Heart metabolites in rats expressing human amylin in beta cells compared with wild-type rats

HIP rats carry a transgene that makes pancreatic beta cells secrete human amylin. Human amylin, unlike the rodent peptide, misfolds into toxic oligomers that destroy beta cells, so these rats become diabetic, and the misfolded amylin can also deposit in the heart. Hearts were taken from one-year-old transgenic and wild-type rats and profiled by GC-MS after trimethylsilyl derivatization.

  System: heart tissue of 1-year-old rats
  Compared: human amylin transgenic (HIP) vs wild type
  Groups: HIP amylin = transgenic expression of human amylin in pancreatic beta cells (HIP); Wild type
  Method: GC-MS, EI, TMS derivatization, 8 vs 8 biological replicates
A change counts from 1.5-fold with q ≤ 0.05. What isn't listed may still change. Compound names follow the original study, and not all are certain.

Of 93 compounds compared, 9 were higher and 16 lower in “HIP amylin” than in “Wild type”.

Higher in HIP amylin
Ketohexose: 22-fold, 8/8 agree; Hexitol: 20-fold, 8/8 agree; 3-Hydroxybutyric acid: 12-fold, 8/8 agree; Glycerol 3-phosphate: 3.3-fold, 8/8 agree; Urea: 3.1-fold, 8/8 agree; Hexose: 2.2-fold, 8/8 agree; Hexose phosphate: 2.1-fold, 8/8 agree; Valine: 1.9-fold, 8/8 agree; Campesterol: 1.7-fold, 8/8 agree.

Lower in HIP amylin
Lysine: 5.3-fold, 8/8 agree; Xanthine: 4.8-fold, 4/4 agree; Serine: 4.6-fold, 8/8 agree; Pantothenic acid: 2.4-fold, 8/8 agree; Phenylalanine: 2.1-fold, 8/8 agree; Tyrosine: 2.1-fold, 6/7 agree; Glycerol: 2.1-fold, 8/8 agree; Arachidonic acid or Eicosapentaenoic acid: 2-fold, 7/8 agree; Disaccharide: 2-fold, 8/8 agree; Hypoxanthine: 2-fold, 8/8 agree; Aldopentose: 1.9-fold, 8/8 agree; Glycine: 1.9-fold, 8/8 agree; Threonine: 1.7-fold, 8/8 agree; Hypotaurine: 1.7-fold, 8/8 agree; Dehydroascorbic acid: 1.7-fold, 7/8 agree; Docosahexaenoic acid: 1.6-fold, 7/8 agree.

The largest increases are a ketohexose (likely fructose), a hexitol (likely sorbitol) and 3-hydroxybutyrate, alongside urea and hexose. This fits the hyperglycaemia, polyol-pathway flux and ketosis of diabetes. Phenylalanine, tyrosine, lysine, serine and glycine are lower, and because the transgenic animals are diabetic, these changes may reflect diabetes as much as direct amylin toxicity in the heart.